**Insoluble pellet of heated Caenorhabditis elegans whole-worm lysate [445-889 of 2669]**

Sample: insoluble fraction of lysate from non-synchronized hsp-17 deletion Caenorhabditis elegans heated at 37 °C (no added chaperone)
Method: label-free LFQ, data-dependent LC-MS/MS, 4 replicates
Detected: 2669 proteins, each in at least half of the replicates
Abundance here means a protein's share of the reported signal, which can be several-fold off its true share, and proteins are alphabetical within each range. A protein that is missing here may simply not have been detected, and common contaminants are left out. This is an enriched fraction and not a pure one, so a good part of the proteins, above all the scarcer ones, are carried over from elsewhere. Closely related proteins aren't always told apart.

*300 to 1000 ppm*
ACid Phosphatase family (acp-6)
Aldehyde dehydrogenase (alh-5)
DNA-directed RNA polymerase II subunit RPB1 (ama-1)
AP-2 complex subunit alpha (apa-2)
ATP synthase F(0) complex subunit B1, mitochondrial (asb-1)
Protein LSM14 homolog car-1 (car-1)
Cysteinyl-tRNA synthetase (cars-1)
T-complex protein 1 subunit epsilon (cct-5)
Ubiquitin carboxyl-terminal hydrolase (CELE_H34C03.2)
Malate dehydrogenase (CELE_VF13D12L.3)
PKS_ER domain-containing protein (CELE_ZK829.7)
Clustered mitochondria protein homolog (clu-1)
Coatomer subunit epsilon (cope-1)
Cathepsin X (cpz-2)
DeHydrogenases, Short chain (dhs-19)
Eukaryotic translation initiation factor 3 subunit D (eif-3.D)
Adenylate kinase isoenzyme 1 (F38B2.4)
Phenylalanine--tRNA ligase beta subunit (fars-3)
Globin-like protein (glb-1)
Glutamine synthetase (gln-3)
Glutaredoxin 3 (glrx-3)
GMP reductase (gmpr-1)
Probable glycerol-3-phosphate dehydrogenase, mitochondrial (gpdh-3)
Serine/threonine-protein phosphatase PP1-beta (gsp-2)
Glucose-6-phosphate 1-dehydrogenase (gspd-1)
3-hydroxyisobutyryl-CoA hydrolase, mitochondrial (hach-1)
Histidine--tRNA ligase (hars-1)
GLH-binding kinase 1 (kgb-1)
Galectin (lec-5)
Protein mago nashi homolog (mag-1)
MIF-like protein mif-2 (mif-2)
Methylmalonic aciduria type A homolog, mitochondrial (mmaa-1)
MiTochondrial Carrier Homolog (mtch-1)
MYOsin heavy chain structural genes (myo-5)
Nicotinic receptor-associated protein 4 (nra-4)
Proteasome subunit beta type-3 (pbs-3)
Proteasome subunit beta type-2 (pbs-4)
Proteasome subunit beta (pbs-7)
PLaSTin (Actin bundling protein) homolog (plst-1)
Serine/threonine-protein phosphatase 2A regulatory subunit pptr-1 (pptr-1)
Peroxiredoxin prdx-2 (prdx-2)
Pre-mRNA-processing factor 19 (prp-19)
Pyruvate kinase (pyk-2)
Multifunctional protein pyr-1 (pyr-1)
Reticulon-like protein (ret-1)
Large ribosomal subunit protein uL5A (rpl-11.1)
60S ribosomal protein L30 (rpl-30)
26S proteasome non-ATPase regulatory subunit 14 (rpn-11)
26S protease regulatory subunit 6A (rpt-5)
Putative ribosomal protein S6 kinase alpha-2 (rskn-2)
RuvB-like 2 (ruvb-2)
Structural maintenance of chromosomes protein 3 (smc-3)
UDP-glucose 6-dehydrogenase (sqv-4)
Signal recognition particle subunit SRP68 (srpa-68)
Succinate--CoA ligase (sucl-2)
Poly [ADP-ribose] polymerase tankyrase (tank-1)
Alpha,alpha-trehalose-phosphate synthase [UDP-forming] 1 (tps-1)
Uridine 5'-monophosphate synthase (umps-1)
Calcium/calmodulin-dependent protein kinase type II (unc-43)
Uridine and thymidine phosphorylase (upp-1)
Ubiquitin carboxyl-terminal hydrolase 14 (usp-14)
V-type proton ATPase 116 kDa subunit a 2 (vha-5)
Major sperm protein (vpr-1)
Importin N-terminal domain-containing protein (xpo-1)
L-2-hydroxyglutarate dehydrogenase, mitochondrial (Y45G12B.3)

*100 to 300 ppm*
5'-AMP-activated protein kinase catalytic subunit alpha-2 (aak-2)
ABC transporter, class F (abcf-1)
ABC transporter, class F (abcf-2)
Acyl CoA DeHydrogenase (acdh-9)
ATP-citrate synthase (acly-2)
Acyl-coenzyme A oxidase acox-1.1 (acox-1.1)
Probable acyl-coenzyme A oxidase acox-1.5 (acox-1.5)
Fatty Acid CoA Synthetase family (acs-14)
Fatty Acid CoA Synthetase family (acs-17)
Fatty Acid CoA Synthetase family (acs-5)
A-to-I RNA editing regulator adr-1 (adr-1)
4-alpha-glucanotransferase (agl-1)
Serine--pyruvate aminotransferase (agxt-1)
Aha1_N domain-containing protein (ahsa-1)
ALG-1 INteracting protein (ain-1)
WD_REPEATS_REGION domain-containing protein (aipl-1)
Protein argonaute (alg-1)
Aldedh domain-containing protein (alh-10)
Probable delta-1-pyrroline-5-carboxylate synthase (alh-13)
AP-1 complex subunit gamma (apg-1)
MHD domain-containing protein (apm-1)
AQuaPorin or aquaglyceroporin related (aqp-7)
ADP-ribosylation factor 1-like 2 (arf-1)
ADP-ribosylation factor-like protein 8B (arl-8)
Arrestin_C domain-containing protein (arrd-25)
Actin-related protein 2/3 complex subunit (arx-3)
Probable actin-related protein 2/3 complex subunit 4 (arx-6)
Peptidase A1 domain-containing protein (asp-2)
Autophagy-related protein 18 (atg-18)
Aamy domain-containing protein (atgp-1)
5-aminoimidazole-4-carboxamide ribonucleotide formyltransferase (atic-1)
GB1/RHD3-type G domain-containing protein (atln-1)
Probable 3-hydroxyacyl-CoA dehydrogenase B0272.3 (B0272.3)
Branched-chain-amino-acid aminotransferase, cytosolic (bcat-1)
Bromodomain-containing protein bet-1 (bet-1)
GDP-mannose 4,6 dehydratase 1 (bre-1)
Mitotic checkpoint protein bub-3 (bub-3)
NAD(P)-bd_dom domain-containing protein (C01F1.3)
GAT domain-containing protein (C07A12.7)
Proteasome activator complex subunit 4 (C14C10.5)
Pyridoxal-dependent decarboxylase domain-containing protein 1 (C14H10.3)
Protein sleepless (C15H9.9)
Uncharacterized protein (C18B2.3)
G domain-containing protein (C18B2.5)
UMP-CMP kinase 1 (C29F7.3)
DeHydrogenases, Short chain (C30G12.2)
Eukaryotic translation initiation factor 5 (C37C3.2)
TspO/MBR family protein (C41G7.9)
WD_REPEATS_REGION domain-containing protein (cash-1)
Caveolin-1 (cav-1)
Cell division control protein 42 homolog (cdc-42)
Ras-related protein ced-10 (ced-10)
ATP-dependent Clp protease ATP-binding subunit clpX-like, mitochondrial (CELE_D2030.2)
N-acetyltransferase domain-containing protein (CELE_F21C10.9)
MOSC domain-containing protein (CELE_F22B8.7)
Cytochrome c oxidase polypeptide VIIc (CELE_F29B9.11)
Mitochondrial import inner membrane translocase subunit Tim21 (CELE_F32A11.1)
PKS_ER domain-containing protein (CELE_F39B2.3)
DUF148 domain-containing protein (CELE_F40E10.5)
PH domain-containing protein (CELE_F42C5.9)
ATP synthase subunit e, mitochondrial (CELE_F44E5.1)
Heat shock protein 70 (CELE_F44E5.4)
Complex III subunit 8 (CELE_F45H10.2)
AMPK1_CBM domain-containing protein (CELE_F46H5.7)
CHK domain-containing protein (CELE_F49C12.7)
Nucleolar protein 16 (CELE_F49E2.5)
Disease resistance R13L4/SHOC-2-like LRR domain-containing protein (CELE_F56A8.3)
Pept_C1 domain-containing protein (CELE_F57F5.1)
NLPC_P60 domain-containing protein (CELE_H03A11.2)
Aldo_ket_red domain-containing protein (CELE_K07C5.2)
UTP--glucose-1-phosphate uridylyltransferase (CELE_K08E3.5)
AMP_N domain-containing protein (CELE_K12C11.1)
Decapping nuclease (CELE_M01G12.9)
ATP synthase subunit e, mitochondrial (CELE_R04F11.2)
Ribose-phosphate diphosphokinase (CELE_R151.2)
Peroxiredoxin-like 2A (CELE_R53.5)
Complex III subunit VII (CELE_T02H6.11)
1,4-alpha-glucan branching enzyme (CELE_T04A8.7)
Vacuolar protein sorting-associated protein 13 (CELE_T08G11.1)
Carn_acyltransf domain-containing protein (CELE_T20B3.1)
Aggrecan core protein (CELE_T23E7.2)
GyrI-like domain-containing protein (CELE_T24H7.9)
Pribosyltran_N domain-containing protein (CELE_W04G3.5)
DeHydrogenases, Short chain (CELE_Y47G6A.21)
S-formylglutathione hydrolase (CELE_Y48G10A.1)
Amidase domain-containing protein (CELE_Y53F4B.18)
Tetratricopeptide repeat protein 38 (CELE_Y54G11A.7)
RNA helicase (CELE_Y65B4A.6)
CUE domain-containing protein (CELE_Y71F9AL.9)
Hydroxymethylglutaryl-CoA lyase (CELE_Y71G12B.10)
Cytosolic purine 5'-nucleotidase (CELE_Y71H10B.1)
M20_dimer domain-containing protein (CELE_Y71H2AM.11)
GLTP domain-containing protein (CELE_Y82E9BR.14)
Secreted protein (CELE_ZC373.2)
Protein F37C4.5 (CELE_ZK1055.7)
COesterase domain-containing protein (cest-25)
Calponin-like protein clik-2 (clik-2)
Calmodulin (cmd-1)
Coronin-like protein cor-1 (cor-1)
Cytochrome c oxidase subunit 5A, mitochondrial (cox-5A)
Cytochrome c oxidase subunit 6A, mitochondrial (cox-6A)
COX6C domain-containing protein (cox-6c)
Gut-specific cysteine proteinase (cpr-1)
Cathepsin Z-1 (cpz-1)
CRAL/TRIO and GOLD domain containing (ctg-2)
Gamma-cystathionase (cth-1)
Catalase-2 (ctl-1)
CTP synthase (ctps-1)
Cullin-1 (cul-1)
Cytochrome c domain-containing protein (cyc-1)
Peptidyl-prolyl cis-trans isomerase 3 (cyn-3)
CYtochrome P450 family (cyp-25a2)
Lipoamide acyltransferase component of branched-chain alpha-keto acid dehydrogenase complex, mitochondrial (dbt-1)
D-aspartate oxidase 2 (ddo-2)
Pre-mRNA-splicing factor ATP-dependent RNA helicase ddx-15 (ddx-15)
Dihydroorotate dehydrogenase (quinone), mitochondrial (dhod-1)
Dehydrogenase/reductase SDR family member 4 (dhrs-4)
DeHydrogenases, Short chain (dhs-14)
L-xylulose reductase (dhs-21)
SCP2 domain-containing protein (dhs-6)
Protein dif-1 (dif-1)
Dynein light intermediate chain (dli-1)
Dihydrolipoyllysine-residue succinyltransferase component of 2-oxoglutarate dehydrogenase complex, mitochondrial (dlst-1)
Dynactin subunit 1 (dnc-1)
Dipeptidyl Peptidase Four (IV) family (dpf-3)
Dipeptidyl peptidase 3 (dpt-1)
Prolyl 4-hydroxylase subunit alpha-1 (dpy-18)
AP-2 complex subunit mu (dpy-23)
Dynamin-1-like protein drp-1 (drp-1)
Microsomal triglyceride transfer protein homolog (dsc-4)
WD_REPEATS_REGION domain-containing protein (dyci-1)
Microtubule End Binding Protein (ebp-1)
Microtubule End Binding Protein (ebp-2)
ACB domain-containing protein (ech-4)
FHA domain-containing protein (edc-4)
Probable elongation factor 1-beta/1-delta 1 (eef-1B.1)
HECT-type E3 ubiquitin transferase (eel-1)
Eukaryotic translation initiation factor 2A (eif-2A)
eIF-2B GDP-GTP exchange factor subunit epsilon (eif-2bepsilon)
Eukaryotic translation initiation factor 3 subunit E (eif-3.E)
Eukaryotic translation initiation factor 3 subunit F (eif-3.F)
Eukaryotic translation initiation factor 3 subunit G (eif-3.G)
Eukaryotic translation initiation factor 3 subunit K (eif-3.K)
Elongin-C (elc-1)
Long chain fatty acid elongase 1 (elo-1)
Intron-binding protein aquarius (emb-4)
Suppressor of Ty 6 homolog (emb-5)
NADPH--cytochrome P450 reductase (emb-8)
Ethanolamine-phosphate phospho-lyase homolog 1 (eppl-1)
Eukaryotic peptide chain release factor subunit 1 (erfa-1)
Tr-type G domain-containing protein (erfa-3)
DNA-(apurinic or apyrimidinic site) endonuclease (exo-3)
Exosome complex component RRP4 homolog (exos-2)
Uncharacterized protein F13E6.1 (F13E6.1)
Actin-depolymerizing factor 1, isoforms a/b (F53E2.2)
Phenylalanine--tRNA ligase (fars-1)
Facilitated glucose transporter protein 1 (fgt-1)
Dimethylaniline monooxygenase (fmo-2)
UDP-glucose 4-epimerase (gale-1)
Probable NADH dehydrogenase [ubiquinone] iron-sulfur protein 2, mitochondrial (gas-1)
Glutamate--cysteine ligase (gcs-1)
Rab GDP dissociation inhibitor (gdi-1)
Glutamine--fructose-6-phosphate transaminase (isomerizing) (gfat-1)
GEI-4 (Four) Interacting protein (gfi-1)
Glycine cleavage system P protein (gldc-1)
ATP-dependent RNA helicase glh-1 (glh-1)
Glutathione peroxidase 2 (gpx-2)
Glycogen synthase kinase-3 (gsk-3)
Glutathione S-Transferase (gst-26)
Glutathione S-Transferase (gst-27)
Probable glutathione S-transferase gst-36 (gst-36)
Probable glutathione S-transferase 5 (gst-5)
Ras GTPase-activating protein-binding protein gtbp-1 (gtbp-1)
3-hydroxyanthranilate 3,4-dioxygenase (haao-1)
HAlF transporter (PGP related) (haf-4)
Host cell factor homolog hcf-1 (hcf-1)
Histone deacetylase 1 (hda-1)
E3 ubiquitin-protein ligase hecd-1 (hecd-1)
Structural maintenance of chromosomes protein 1 (him-1)
Huntington interacting protein related 1 (hipr-1)
Histone H4 (his-1)
Histone H2B 1 (his-11/his-4/his-48/…)
Histone 24 (his-24)
Histone H3.3-like type 2 (his-74)
Hydroxyacid-oxoacid transhydrogenase, mitochondrial (hphd-1)
ATP synthase subunit epsilon, mitochondrial (hpo-18)
N-alpha-acetyltransferase 16, NatA auxiliary subunit (hpo-29)
Hypoxanthine phosphoribosyltransferase (hprt-1)
Heterogeneous nuclear ribonucleoprotein K homolog (hrpk-1)
Heterogeneous nuclear RibonucleoProtein (HnRNP) R homolog (hrpr-1)
Heat shock protein Hsp-16.1/Hsp-16.11 (hsp-16.1)
Heat shock protein Hsp-16.48/Hsp-16.49 (hsp-16.48)
Chaperonin homolog Hsp-60, mitochondrial (hsp-60)
HATPase_c domain-containing protein (hsp-75)
Histone H2A.V (htz-1)
Myosin motor domain-containing protein (hum-8)
Phosphotransferase (hxk-3)
Nascent polypeptide-associated complex subunit alpha (icd-2)
Isocitrate dehydrogenase (idhg-2)
Eukaryotic translation initiation factor 4E-2 (ife-2)
Eukaryotic translation initiation factor 5A-1 (iff-1)
Eukaryotic translation initiation factor 5B (iffb-1)
MIF4G domain-containing protein (ifg-1)
ERGIC-53-like protein (ile-1)
Importin subunit alpha-2 (ima-2)
Importin N-terminal domain-containing protein (imb-1)
IMP Homolog (imph-1)
IST1 homolog (istr-1)
Probable calcium-binding mitochondrial carrier K02F3.2 (K02F3.2)
Putative tricarboxylate transport protein, mitochondrial (K11H3.3)
K+/Cl-Cotransporter (kcc-1)
Casein kinase I isoform alpha (kin-19)
Casein kinase II subunit alpha (kin-3)
Kinesin light chain (klc-2)
Kinesin like protein (klp-17)
ATP-dependent RNA helicase laf-1 (laf-1)
Plant Late Embryo Abundant (LEA) related (lea-1)
Galectin (lec-4)
Protein let-418 (let-418)
Ras protein let-60 (let-60)
CCR4-NOT transcription complex subunit let-711 (let-711)
Electron transfer flavoprotein-ubiquinone oxidoreductase, mitochondrial (let-721)
Probable histone-binding protein lin-53 (lin-53)
Aminopeptidase ltah-1.1 (ltah-1.1)
MAO-C-like dehydratase domain (maoc-1)
Methionine aminopeptidase 2 (map-2)
Microtubule-Associated Protein Homolog (maph-1.2)
Calcium-transporting ATPase (mca-2)
Mitochondrial methylmalonyl-CoA epimerase (mce-1)
MFS domain-containing protein (mct-3)
Dual specificity mitogen-activated protein kinase kinase mek-2 (mek-2)
KH domain-containing protein (mek-5)
Mitochondrial 2-oxoglutarate/malate carrier protein (misc-1)
Probable U2 small nuclear ribonucleoprotein A' (mog-2)
Putative thiosulfate sulfurtransferase mpst-1 (mpst-1)
Sulfurtransferase (mpst-3)
Serine/threonine-protein kinase mrck-1 (mrck-1)
Mitochondrial Ribosomal Protein, Small (mrps-2)
Major sperm protein 32 (msp-32)
mRNA transport homolog 4 (mtr-4)
Methionine synthase reductase (mtrr-1)
MeValonate Kinase (mvk-1)
Nucleosome Assembly Protein (nap-1)
Nuclear cap-binding protein subunit 1 (ncbp-1)
Nucleoside diphosphate kinase (ndk-1)
Probable NADH dehydrogenase [ubiquinone] 1 alpha subcomplex subunit 5 (ndua-5)
NAD(P)-bd_dom domain-containing protein (nduf-9)
Aminotran_1_2 domain-containing protein (nkat-3)
Non-muscle MYosin (nmy-2)
Nucleolar GTP-binding protein 1 (nog-1)
NONO (Conserved nuclear protein, aka PSF) homolog (nono-1)
KH domain-containing protein (nova-1)
Protein SEC13 homolog (npp-20)
Nuclear Pore complex Protein (npp-9)
Nicalin (nra-2)
NADH dehydrogenase [ubiquinone] flavoprotein 1, mitochondrial (nuo-1)
NADH dehydrogenase [ubiquinone] iron-sulfur protein 3, mitochondrial (nuo-2)
Probable 2-oxoadipate dehydrogenase complex component E1 homolog (ogdh-2)
Polyadenylate-binding protein (pab-2)
Serine/threonine-protein kinase par-1 (par-1)
Proteasome subunit alpha type-2 (pas-2)
Integrin-linked protein kinase homolog pat-4 (pat-4)
Paralyzed arrest at two-fold protein 6 (pat-6)
Proteasome subunit beta type-1 (pbs-6)
Putative choline-phosphate cytidylyltransferase (pcyt-1)
Protein disulfide-isomerase 2 (pdi-2)
Protein disulfide-isomerase A6 homolog (pdi-6)
PERMeable eggshell (perm-2)
PERMeable eggshell (perm-4)
6-phosphofructo-2-kinase (pfkb-1.1)
Guanyl-specific ribonuclease pgl-1 (pgl-1)
Coronin-7 (pod-1)
Protein phosphatase ppm-1.A (ppm-1.A)
Protein phosphatase ppm-1.G (ppm-1.G)
Proline dehydrogenase 1, mitochondrial (prdh-1)
Protein arginine N-methyltransferase 1 (prmt-1)
PRP6 homolog (prp-6)
PUD1_2 domain-containing protein (pud-1.2)
Quinoid DihydroPteridine Reductase (qdpr-1)
Ras-related protein Rab-14 (rab-14)
Ras-related protein Rab-3 (rab-3)
Rab-5 (rab-5)
Ras-related protein rab-6.2 (rab-6.2)
Rab-7 (rab-7)
Rab-8 (rab-8)
RAL (Ras-related GTPase) homolog (ral-1)
Regulator of chromosome condensation (ran-3)
E3 ubiquitin-protein ligase bre-1 (rfp-1)
J domain-containing protein (rme-8)
RNP (RRM RNA binding domain) containing (rnp-3)
Ribonucleoside-diphosphate reductase large subunit (rnr-1)
Probable replication factor A 73 kDa subunit (rpa-1)
DNA-directed RNA polymerase II subunit RPB2 (rpb-2)
DNA-directed RNA polymerases I, II, and III subunit RPABC1 (rpb-5)
Large ribosomal subunit protein eL37 (rpl-37.2)
Large ribosomal subunit protein eL38 (rpl-38)
Proteasomal ubiquitin receptor ADRM1 homolog (rpn-13)
MPN domain-containing protein (rpn-8)
Small ribosomal subunit protein eS12 (rps-12)
Small ribosomal subunit protein eS28 (rps-28)
40S ribosomal protein S30 (rps-30)
Ribosomal protein S6 kinase beta (rsks-1)
Piwi-like protein (sago-1)
Probable S-adenosylmethionine synthase 4 (sams-4)
Spliceosome associated factor 3, U4/U6 recycling protein (sart-3)
Fibronectin type-III domain-containing protein (sax-7)
MRG domain-containing protein (scb-1)
Cohesin subunit scc-3 (scc-3)
Succinate dehydrogenase [ubiquinone] flavoprotein subunit, mitochondrial (sdha-2)
Protein phosphatase 1 regulatory subunit SDS22 homolog (sds-22)
Yeast SEC homolog (sec-24.2)
WD_REPEATS_REGION domain-containing protein (sec-31)
Plug_translocon domain-containing protein (sec-61.a)
Protein transport protein Sec61 subunit beta (sec-61.b)
Surfeit locus protein 4 homolog (sft-4)
SF3b1 domain-containing protein (sftb-1)
Spectrin beta chain (sma-1)
Synaptobrevin-1 (snb-1)
PX domain-containing protein (snx-1)
PX domain-containing protein (snx-6)
Superoxide dismutase [Mn] 1, mitochondrial (sod-2)
SaPosin-like Protein family (spp-10)
Serine palmitoyltransferase 1 (sptl-1)
Pyr_redox_2 domain-containing protein (sqrd-1)
SERPIN domain-containing protein (srp-7)
Serrate RNA effector molecule homolog (srrt-1)
Sjogren Syndrome antigen B homolog (ssb-1)
Stress-induced-phosphoprotein 1 (sti-1)
Stomatin-1 (sto-1)
Dolichyl-diphosphooligosaccharide--protein glycosyltransferase subunit stt-3 (stt-3)
Succinate--CoA ligase [GDP-forming] subunit beta, mitochondrial (sucg-1)
SWI/SNF chromatin remodeling complex core catalytic subunit swsn-4 (swsn-4)
SWI/SNF nucleosome remodeling complex component (swsn-6)
2-hydroxyacyl-CoA lyase 2 (T26C12.1)
Transaldolase (tald-1)
Serine/threonine-protein phosphatase 2B catalytic subunit (tax-6)
Tubulin alpha chain (tba-1)
Tubulin alpha chain (tba-4)
Tubulin beta-4 chain (tbb-4)
Rab-GAP TBC domain-containing protein (tbc-14)
CPSF_A domain-containing protein (teg-4)
Probable mitochondrial import inner membrane translocase subunit tin-44 (tin-44)
GOLD domain-containing protein (tmed-4)
DNA topoisomerase 2 top-2 (top-2)
Triosephosphate isomerase (tpi-1)
Tripeptidyl-peptidase 2 (tpp-2)
Translocon-associated protein subunit beta (trap-2)
Signal sequence receptor subunit gamma (trap-3)
Signal sequence receptor subunit delta (trap-4)
Transthyretin-like protein 2 (ttr-2)
TWinFilin actin binding protein homolog (twf-2)
SUMO-activating enzyme subunit uba-2 (uba-2)
Ubiquitin-like modifier-activating enzyme 5 (uba-5)
SUMO-conjugating enzyme UBC9 (ubc-9)
Ubiquinol-Cytochrome c oxidoReductase complex (ucr-11)
Ubiquitin fusion degradation protein 3 homolog (ufd-3)
Phosphatidylinositol-binding clathrin assembly protein unc-11 (unc-11)
Protein unc-112 (unc-112)
Acetylcholine regulator unc-18 (unc-18)
Troponin I 2 (unc-27)
V-type proton ATPase 116 kDa subunit a 1 (unc-32)
TPR_REGION domain-containing protein (unc-45)
Guanine nucleotide exchange factor UNC-73A (unc-73)
Ubiquitin carboxyl-terminal hydrolase (usp-5)
Protein vem-1 (vem-1)
V-type proton ATPase subunit (vha-16)
V-type proton ATPase subunit S1 (vha-19)
Vacuolar H ATPase (vha-20)
ESCRT-II complex subunit VPS25 (vps-25)
Vacuolar protein sorting-associated protein 35 (vps-35)
Vesicle-fusing ATPase (vps-4)
Enoyl-[acyl-carrier-protein] reductase, mitochondrial (W09H1.5)
Exportin-2 (xpo-2)
Putative phospholipase B-like 3 (Y54F10AM.8)
Uncharacterized protein ZK1073.1 (ZK1073.1)
Uncharacterized protein ZK1307.1 (ZK1307.1)
Probable dolichyl-diphosphooligosaccharide--protein glycosyltransferase subunit 3 (ZK686.3)
Zygote defective protein 9 (zyg-9)

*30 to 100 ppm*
Acidic leucine-rich nuclear phosphoprotein 32-related protein 1 (F33H2.3)
Endophilin-A homolog (unc-57)